# CELE_Y39B6A.5, Secreted protein in Caenorhabditis elegans

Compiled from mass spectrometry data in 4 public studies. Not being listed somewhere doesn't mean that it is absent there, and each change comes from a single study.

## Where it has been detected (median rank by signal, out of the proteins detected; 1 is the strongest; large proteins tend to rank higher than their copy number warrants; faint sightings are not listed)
• whole body | rank 3300 of 4900 (2 studies, 3200 to 3500)

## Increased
• UV-B (60 mJ/cm2, 6 h) vs mock treatment [whole L1 larvae of Caenorhabditis elegans (wild type N2)]: 4-fold (n=5)
• UV-B (60 mJ/cm2, 6 h) vs mock treatment [whole L1 larvae of Caenorhabditis elegans lin-52(n771) mutants]: 2.3-fold (n=5)
• adult day 12 vs adult day 2, both control RNAi [whole adult Caenorhabditis elegans worms fed E. coli HT115]: 3.9-fold (n=5)